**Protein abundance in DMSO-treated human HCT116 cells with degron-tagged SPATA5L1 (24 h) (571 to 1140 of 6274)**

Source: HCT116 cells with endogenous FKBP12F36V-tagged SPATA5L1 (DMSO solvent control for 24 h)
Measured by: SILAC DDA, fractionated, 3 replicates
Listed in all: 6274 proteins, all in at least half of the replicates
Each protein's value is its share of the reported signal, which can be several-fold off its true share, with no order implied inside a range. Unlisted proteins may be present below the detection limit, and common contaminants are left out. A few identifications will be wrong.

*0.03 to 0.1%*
ACTBL2 [Q562R1]
ADAR [P55265]
AHSA1 [O95433]
AIFM1 [O95831]
ANXA4 [P09525]
ARCN1 [P48444]
ARF1 [P84077]
BAZ1A [Q9NRL2]
BZW1 [Q7L1Q6]
CA2 [P00918]
CALU [O43852]
CAPN2 [P17655]
CAPRIN1 [Q14444]
CAPZB [B1AK88]
CD44 [P16070]
CDC42 [P60953]
CDC5L [Q99459]
CDV3 [Q9UKY7]
CHD4 [Q14839]
CHORDC1 [Q9UHD1]
CKAP4 [Q07065]
COPA [P53621]
CPNE3 [O75131]
DCTPP1 [Q9H773]
DDB1 [Q16531]
DDT/DDTL [P30046]
DDX47 [Q9H0S4]
DIAPH1 [O60610]
DKC1 [O60832]
DNAJA2 [O60884]
DNAJC7 [Q99615]
DNAJC8 [O75937]
DNM2 [P50570]
DSG2 [Q14126]
EBNA1BP2 [Q99848]
EHD1 [Q9H4M9]
EIF2S3/EIF2S3B [P41091]
EIF3B [P55884]
EIF3E [P60228]
EIF3H [O15372]
EIF3L [Q9Y262]
EIF5 [P55010]
ELOB [Q15370]
ESD [P10768]
FDXR [P22570]
FUBP3 [Q96I24]
GFPT1 [Q06210]
GLG1 [Q92896]
GSN [P06396]
GSPT1 [P15170]
HEATR1 [Q9H583]
HTATIP2 [Q9BUP3]
IDE [P14735]
IPO4 [Q8TEX9]
KTN1 [Q86UP2]
LIMA1 [Q9UHB6]
LUC7L2 [A0A0A6YYJ8]
MAGEB2 [O15479]
MAPRE1 [Q15691]
MARCKS [P29966]
MAT2A [P31153]
METAP1 [P53582]
MTHFD1L [Q6UB35]
MYH14 [Q7Z406]
NAA15 [A0A0B4J1W3]
NAMPT [P43490]
NAT10 [Q9H0A0]
NPLOC4 [Q8TAT6]
NSUN2 [Q08J23]
NSUN5 [Q96P11]
NUDT21 [O43809]
NUDT5 [Q9UKK9]
NUP93 [Q8N1F7]
NUTF2 [P61970]
OAT [P04181]
PAFAH1B3 [Q15102]
PCK2 [Q16822]
PCMT1 [P22061]
PDCD5 [O14737]
PDP1 [Q9P0J1]
PDS5A [Q29RF7]
PES1 [O00541]
PFAS [O15067]
PFDN2 [Q9UHV9]
PFKL [P17858]
PFKM [P08237]
PGLS [O95336]
PGM1 [P36871]
PNN [Q9H307]
PPID [Q08752]
PPP1CA [P62136]
PSAP [P07602]
PSMD6 [Q15008]
PSMD7 [P51665]
PSME2 [Q9UL46]
PTMS [P20962]
RAB7A [P51149]
RBBP4 [Q09028]
RBM25 [P49756]
RBM4 [Q9BWF3]
RBM8A [Q9Y5S9]
RBP1 [P09455]
RCN1 [Q15293]
RNPEP [Q9H4A4]
RPL18A [Q02543]
RPL38 [P63173]
RPL9 [P32969]
RPS27 [P42677]
RTCB [Q9Y3I0]
RTRAF [Q9Y224]
SDHA [P31040]
SEPTIN11 [Q9NVA2]
SEPTIN2 [Q15019]
SFXN1 [Q9H9B4]
SLC25A10 [Q9UBX3]
SNU13 [P55769]
SON [P18583]
SORD [Q00796]
SRP68 [Q9UHB9]
SRSF9 [Q13242]
STRAP [Q9Y3F4]
SUB1 [P53999]
SUGT1 [Q9Y2Z0]
TBCA [O75347]
TCERG1 [O14776]
TMED10 [P49755]
TNPO1 [Q92973]
TOMM34 [Q15785]
TRA2B [P62995]
TRIM25 [Q14258]
TSN [Q15631]
TUBB8 [Q3ZCM7]
TXNL1 [O43396]
TYMP [P19971]
UBAP2L [Q14157]
UBE2I [P63279]
UQCRC2 [P22695]
USO1 [O60763]
USP10 [Q14694]
VASP [P50552]
ZYX [Q15942]

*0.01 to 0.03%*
AARSD1 [Q9BTE6]
AATF [Q9NY61]
ABCF1 [Q5STZ8]
ABCF2 [Q9UG63]
ACAT2 [Q9BWD1]
ACO1 [P21399]
ACO2 [Q99798]
ACOT7 [O00154]
ACP1 [P24666]
ACSL3 [O95573]
ACTR1A [P61163]
ACTR3 [P61158]
ADH5 [P11766]
ADIRF [Q15847]
ADSL [P30566]
ADSS2 [P30520]
AGK [Q53H12]
AGPS [O00116]
AIMP1 [Q12904]
AIMP2 [Q13155]
AK1 [P00568]
AK3 [Q9UIJ7]
AKR7A2 [O43488]
ALDH1B1 [P30837]
ALDH2 [P05091]
ALDH9A1 [P49189]
ANP32E [Q9BTT0]
ANXA7 [P20073]
AP2A1 [O95782]
AP2B1 [P63010]
AP3D1 [O14617]
API5 [Q9BZZ5]
APMAP [Q9HDC9]
ARFIP1 [P53367]
ASS1 [P00966]
ATL3 [Q6DD88]
ATP2B1 [P20020]
ATP5IF1 [Q9UII2]
ATP5ME [P56385]
ATP6V1A [P38606]
ATXN10 [Q9UBB4]
BAG2 [O95816]
BAG3 [O95817]
BAG6 [P46379]
BAIAP2 [Q9UQB8]
BAZ1B [Q9UIG0]
BCAP31 [P51572]
BLMH [Q13867]
BOP1 [Q14137]
BTF3 [P20290]
BUB3 [O43684]
BYSL [Q13895]
BZW2 [Q9Y6E2]
CALD1 [E9PGZ1]
CAPN1 [P07384]
CAPNS1 [P04632]
CAST [P20810]
CAV1 [Q03135]
CAVIN1 [Q6NZI2]
CBX1 [P83916]
CCAR1 [Q8IX12]
CCDC124 [Q96CT7]
CCDC47 [Q96A33]
CCDC6 [Q16204]
CD2AP [Q9Y5K6]
CD9 [P21926]
CDH1 [P12830]
CDH3 [P22223]
CDK11B [P21127]
CHCHD3 [Q9NX63]
CHERP [Q8IWX8]
CKAP5 [Q14008]
CLIC4 [Q9Y696]
CLINT1 [Q14677]
CLPX [O76031]
CLTA [P09496]
CLUH [A0A494C0R8]
CMPK1 [P30085]
CNN2 [Q99439]
CNOT1 [A5YKK6]
COMT [P21964]
COPB2 [P35606]
COPE [O14579]
COPS2 [P61201]
COPS4 [Q9BT78]
COPZ1 [P61923]
CORO1C [Q9ULV4]
COX5A [P20674]
COX5B [P10606]
CPSF6 [Q16630]
CRKL [P46109]
CSDE1 [O75534]
CSNK2B [P67870]
CSTB [P04080]
CTBP1 [Q13363]
CTNNA2 [P26232]
CTSD [P07339]
CYB5B [O43169]
CYC1 [P08574]
CYFIP1 [Q7L576]
DDOST [P39656]
DDX18 [Q9NVP1]
DDX19A [Q9NUU7]
DDX24 [Q9GZR7]
DDX54 [Q8TDD1]
DDX6 [P26196]
DEK [P35659]
DIS3 [Q9Y2L1]
DNAJB11 [Q9UBS4]
DNAJC9 [Q8WXX5]
DNMT1 [P26358]
DPP3 [Q9NY33]
DPYSL2 [Q16555]
DSTN [P60981]
DTYMK [P23919]
Transmembrane 9 superfamily member (E9PSI1)
ECHS1 [P30084]
ECI1 [P42126]
EDC4 [Q6P2E9]
EDF1 [O60869]
EEF1E1 [O43324]
EFHD2 [Q96C19]
EHD4 [Q9H223]
EIF1AX/EIF1AY [P47813]
EIF2A [Q9BY44]
EIF3D [O15371]
ELAC2 [Q9BQ52]
ELOC [Q15369]
ENO2 [P09104]
EPB41L2 [O43491]
EPCAM [P16422]
EPHA2 [P29317]
EPS8L2 [Q9H6S3]
ERH [P84090]
ERP44 [Q9BS26]
ESYT1 [Q9BSJ8]
ETF1 [P62495]
EWSR1 [Q01844]
EXOSC10 [Q01780]
F11R [Q9Y624]
FAF2 [Q96CS3]
FAM3C [Q92520]
FARSA [Q9Y285]
FDPS [P14324]
FKBP3 [Q00688]
FTH1 [P02794]
FUS [P35637]
G3BP2 [Q9UN86]
GAA [P10253]
GAPVD1 [Q14C86]
GATD3 [P0DPI2]
GDA [Q9Y2T3]
GEMIN5 [Q8TEQ6]
GET3 [O43681]
GIPC1 [O14908]
GNG12 [Q9UBI6]
GNL3 [Q9BVP2]
GOLGB1 [Q14789]
GORASP2 [Q9H8Y8]
GRB2 [P62993]
GRSF1 [Q12849]
GSR [P00390]
GSS [P48637]
GSTO1 [P78417]
GTF2I [P78347]
GTPBP4 [Q9BZE4]
H1-0 [P07305]
H2AC21 [Q8IUE6]
HCFC1 [A6NEM2]
HDAC1 [Q13547]
HDHD5 [Q9BXW7]
HINT2 [Q9BX68]
HK1 [P19367]
HMGB3 [O15347]
HMOX2 [P30519]
HNRNPDL [O14979]
HNRNPH3 [P31942]
HNRNPUL1 [Q9BUJ2]
HNRNPUL2 [Q1KMD3]
HSD17B4 [P51659]
HSP90AB2P [Q58FF8]
HUWE1 [Q7Z6Z7]
IARS2 [Q9NSE4]
IDH2 [P48735]
IDH3B [O43837]
IGF2BP2 [Q9Y6M1]
IK [Q13123]
ILKAP [Q9H0C8]
IPO7 [O95373]
ISG15 [P05161]
ITGA3 [P26006]
ITGB1 [P05556]
ITPR3 [Q14573]
JPT2 [Q9H910]
KLC1 [Q07866]
KRR1 [Q13601]
LAD1 [O00515]
LARP1 [Q6PKG0]
LGALS1 [P09382]
LGALS3 [P17931]
LRBA [P50851]
LYAR [Q9NX58]
LYPLA2 [O95372]
MAP2K2 [P36507]
MAP7 [Q14244]
MBNL1 [Q9NR56]
MCMBP [Q9BTE3]
ME1 [P48163]
METAP2 [P50579]
MISP [Q8IVT2]
MPHOSPH10 [O00566]
MPST [P25325]
MRPL11 [Q9Y3B7]
MRPS18B [Q9Y676]
MRPS22 [P82650]
MRPS27 [Q92552]
MSH6 [P52701]
MTA2 [O94776]
MTDH [Q86UE4]
MTHFD2 [P13995]
MTREX [P42285]
MVP [Q14764]
MYG1 [Q9HB07]
MYL12A/MYL12B [P19105]
NAA10 [P41227]
NAA50 [Q9GZZ1]
NACA [Q13765]
NANS [Q9NR45]
NAPRT [Q6XQN6]
NDUFA8 [P51970]
NDUFAB1 [O14561]
NDUFB10 [O96000]
NDUFS2 [O75306]
NDUFS3 [O75489]
NDUFV2 [P19404]
NFKB2 [Q00653]
NIBAN2 [Q96TA1]
NIFK [Q9BYG3]
NLN [Q9BYT8]
NOC3L [Q8WTT2]
NPM3 [O75607]
NQO1 [P15559]
NSF [P46459]
NUCB1 [Q02818]
NUP133 [Q8WUM0]
NUP155 [O75694]
NUP205 [Q92621]
NUP54 [Q7Z3B4]
NUP98 [P52948]
OCIAD1 [Q9NX40]
OGA [O60502]
OGFR [Q9NZT2]
OTUB1 [Q96FW1]
PACSIN2 [Q9UNF0]
PAFAH1B2 [P68402]
PCNP [Q8WW12]
PDHA1 [P08559]
PDHB [P11177]
PDLIM5 [Q96HC4]
PDXK [O00764]
PFDN5 [Q99471]
PGAM1 [P18669]
PGM3 [O95394]
PITPNB [P48739]
PITRM1 [Q5JRX3]
PLS3 [P13797]
PMPCA [Q10713]
PMPCB [O75439]
PNP [P00491]
POLDIP3 [Q9BY77]
POLR2B [P30876]
PPAT [Q06203]
PPFIBP1 [Q86W92]
PPL [O60437]
PPME1 [Q9Y570]
PPP1R12A [O14974]
PPP1R2/PPP1R2B [P41236]
PPP5C [P53041]
PREP [P48147]
PRKAR1A [P10644]
PRKAR2A [P13861]
PRMT5 [O14744]
PRPF19 [Q9UMS4]
PRPF40A [O75400]
PRPF6 [O94906]
PRRC2A [P48634]
PRRC2C [Q9Y520]
PSIP1 [O75475]
PSMA2 [P25787]
PSMA4 [P25789]
PSMB2 [P49721]
PSMB3 [P49720]
PSMB4 [P28070]
PSMB5 [P28074]
PSMD14 [O00487]
PSMD3 [O43242]
PSMD4 [P55036]
PSMD5 [Q16401]
PSME3 [P61289]
PSPH [P78330]
PTCD3 [Q96EY7]
PTGES2 [Q9H7Z7]
PTGES3 [Q15185]
PTK7 [Q13308]
PTPN11 [Q06124]
PTRH2 [Q9Y3E5]
PUS7 [Q96PZ0]
PXN [F5GZ78]
RAB5C [P51148]
RACK1 [P63244]
RALY [Q9UKM9]
RANBP1 [P43487]
RAP1B/RAP1BL [P61224]
RAP1GDS1 [P52306]
RAVER1 [Q8IY67]
RBM12 [Q9NTZ6]
RBM28 [Q9NW13]
RBM39 [Q14498]
RCC2 [Q9P258]
REEP5 [Q00765]
RFC4 [P35249]
RNF20 [Q5VTR2]
RNH1 [P13489]
RO60 [P10155]
ROCK2 [O75116]
RPA1 [P27694]
RPL14 [P50914]
RPL22 [P35268]
RPL22L1 [Q6P5R6]
RPL29 [P47914]
RPL30 [P62888]
RPL35 [P42766]
RPL35A [P18077]
RPL36 [Q9Y3U8]
RPN2 [P04844]
RPRD1B [Q9NQG5]
RPS26/RPS26P11 [P62854]
RPS8 [P62241]
RRP1 [P56182]
RRP1B [Q14684]
RRP9 [O43818]
RRS1 [Q15050]
RTN4 [Q9NQC3]
S100A11 [P31949]
SAE1 [Q9UBE0]
SART1 [O43290]
SCFD1 [Q8WVM8]
SCP2 [P22307]
SCRIB [Q14160]
SCRN1 [Q12765]
SDHB [P21912]
SEC23IP [Q9Y6Y8]
SEC31A [O94979]
SERPINB5 [P36952]
SF3A2 [Q15428]
SH3GL1 [Q99961]
SHTN1 [A0MZ66]
SKP1 [P63208]
SLC7A5 [Q01650]
SMARCA5 [O60264]
SMS [P52788]
SNRPA1 [P09661]
SNRPB/SNRPN [P14678]
SNRPD3 [P62318]
SNRPG/SNRPGP15 [P62308]
SNW1 [Q13573]
SOD1 [P00441]
SPR [P35270]
SRP14 [P37108]
SRP72 [O76094]
SRP9 [P49458]
SRRM1 [Q8IYB3]
SRSF11 [Q05519]
SRSF6 [Q13247]
SSBP1 [Q04837]
SSR4 [P51571]
STK24 [Q9Y6E0]
SUCLG2 [Q96I99]
SUPT6H [Q7KZ85]
TAF15 [Q92804]
TAGLN2 [P37802]
TBCB [Q99426]
TBCD [Q9BTW9]
TBL3 [Q12788]
TBRG4 [Q969Z0]
TFAM [Q00059]
TFG [Q92734]
TKFC [Q3LXA3]
TMOD3 [Q9NYL9]
TMX1 [Q9H3N1]
TOMM40 [O96008]
TPD52 [P55327]
TRIP10 [Q15642]
TRMT10C [Q7L0Y3]
TUBB3 [Q13509]
TUBB6 [Q9BUF5]
TWF2 [Q6IBS0]
TXNDC12 [O95881]
TXNDC17 [Q9BRA2]
TXNRD1 [Q16881]
U2AF1 [Q01081]
U2SURP [O15042]
UBA6 [A0AVT1]
UBE2K [P61086]
UBE2M [P61081]
UBE2O [Q9C0C9]
UBQLN1 [Q9UMX0]
UBR4 [Q5T4S7]
UBXN1 [Q04323]
UFD1 [Q92890]
UHRF1 [Q96T88]
UMPS [P11172]
UNC45A [Q9H3U1]
UQCRB [P14927]
UQCRH/UQCRHL [P07919]
UQCRQ [O14949]
USP14 [P54578]
USP7 [Q93009]
UTP14A [Q9BVJ6]
VAPB [O95292]
VAT1 [Q99536]
VPS35 [Q96QK1]
VPS4B [O75351]
WDR36 [Q8NI36]
XPO5 [Q9HAV4]
XRN2 [Q9H0D6]
YBX1 [P67809]
YLPM1 [P49750]
YWHAH [Q04917]